## Homo sapiens Potassium channel subfamily K member 1 (KCNK1)

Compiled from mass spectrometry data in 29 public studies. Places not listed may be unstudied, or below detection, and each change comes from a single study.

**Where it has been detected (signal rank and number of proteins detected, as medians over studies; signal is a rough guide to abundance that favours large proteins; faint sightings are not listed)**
• jejunal enterocytes	#3500 of 6200 (1 study)
• HPAC cells	#3500 of 6100 (1 study)
• embryonic stem cells	#3900 of 7200 (1 study)
• LM3 cells	#3500 of 5300 (1 study)
• MCF7 cells	#4300 of 7700 (2 studies, 3400 to 5200)
• KM12SM cells	#4100 of 6700 (1 study)
• hippocampal graft (Homo sapiens with Mus musculus)	#4400 of 7600 (1 study)
• jejunal enteroids	#4300 of 6700 (1 study)
• cervical squamous cell carcinoma cells	#4400 of 6300 (1 study)
• KM12C cells	#4600 of 6800 (1 study)
• HEK293 cells	#5200 of 8100 (1 study)
• LS180 cells	#6100 of 11000 (1 study)
• hESC-derived organoids	#5000 of 7200 (1 study)
• HCT116 cells	#5100 of 7400 (1 study)
• PSN1 cells	#5800 of 8900 (1 study)
• SU.86.86 cells	#5400 of 7900 (1 study)
• PC-3 cells	#6200 of 9000 (1 study)

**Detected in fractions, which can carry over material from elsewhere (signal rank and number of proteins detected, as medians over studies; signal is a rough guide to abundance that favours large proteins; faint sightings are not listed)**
• NB-EBC1 cells, plasma membrane	#1500 of 5000 (1 study)

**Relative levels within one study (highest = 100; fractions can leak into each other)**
• pancreas cancer cell lines 100, stomach cancer cell lines 55, large intestine cancer cell lines 47, upper aerodigestive tract cancer cell lines 36, down to bone cancer cell lines 6
• HCC1937 cells 100, HCC70 cells 67, MCF7 cells 52, LCC2 cells 44, down to SK-BR-3 cells 17
• SUM149PT cells 100, BT-20 cells 75, HCC38 cells 56, HCC1419 cells 56, down to T47D cells 15
• CAL-33 cells 100, SK-N-AS cells 18, Jurkat cells 16, HEK293T cells 9

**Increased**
• human HT-1080 fibrosarcoma cells; RSL3 vs vehicle (DMSO): 1.5× (n=3)
• human induced pluripotent stem cells 201B7 vs human dermal fibroblasts HDF1388 in culture; iPSC 201B7 vs parental dermal fibroblasts: 1.5× (n=3)
• human Ff-I01 iPSCs differentiated into hepatocyte-like cells in 2D culture; day 4 of differentiation vs day 0 iPSCs: 3.1× (n=2)
• human Ff-I01 iPSCs differentiated into hepatocyte-like cells in 2D culture; day 7 of differentiation vs day 0 iPSCs: 4.1× (n=3)
• human Ff-I01 iPSCs differentiated into hepatocyte-like cells in 2D culture; day 9 of differentiation vs day 0 iPSCs: 3.9× (n=3)
• human Ff-I01 iPSCs differentiated into hepatocyte-like cells in 2D culture; day 11 of differentiation vs day 0 iPSCs: 6× (n=3); this study has 3 more such comparisons
• lysosomes isolated by Lyso-IP from human K562 CRISPRi cells (total lysosomal extract); ATP6V1E1 knockdown vs non-targeting control: 1.6× (n=3)
• human PaTu-8902 pancreatic cancer cells; 5 uM brequinar (7 days) vs DMSO: 1.3× (n=3)

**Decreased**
• human A549 cells; influenza A virus infection (18 h) vs mock: 1.9× (n=3)
• human HCC827 lung adenocarcinoma cells; gefitinib-resistant HCC827/GR vs parental HCC827: 5.7× (n=3)
• early-stage non-small cell lung cancer tumours; large cell neuroendocrine carcinoma vs adenocarcinoma: 1.5× (n=10)

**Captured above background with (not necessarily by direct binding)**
• anti-GFP pull-downs from human MCF-7 cells overexpressing GFP-tagged proteins vs anti-GFP pull-downs from human MCF-7 cells overexpressing GFP; GFP-TSPN6 pull-down vs GFP alone: quantified only in GFP-TSPN6 (n=4)